**STX8 (Syntaxin 8) in Gallus gallus**

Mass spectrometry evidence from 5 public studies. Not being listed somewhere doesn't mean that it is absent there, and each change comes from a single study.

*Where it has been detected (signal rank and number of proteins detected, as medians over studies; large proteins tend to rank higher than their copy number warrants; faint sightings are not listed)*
• DT40 cells [no. 2300 of 5100 (2 studies, 2200 to 2300)]
• midbrain [no. 3000 of 5800 (1 study)]
• brain [no. 3300 of 6300 (1 study)]
• liver [no. 3100 of 5300 (1 study)]